Xenopus tropicalis adh5 – S-(hydroxymethyl)glutathione dehydrogenase

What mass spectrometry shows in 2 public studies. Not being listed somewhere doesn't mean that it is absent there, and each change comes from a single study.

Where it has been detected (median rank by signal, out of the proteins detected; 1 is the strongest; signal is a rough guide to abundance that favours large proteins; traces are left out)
- embryo  #180 of 1900 (1 study)
- back skin  #450 of 2100 (1 study)
- toe tip with claw  #580 of 2100 (1 study)
- toe tip  #730 of 2300 (1 study)

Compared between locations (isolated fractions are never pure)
- clawless outer toe tips vs back skin [Xenopus tropicalis]: 2.2-fold lower (n=3)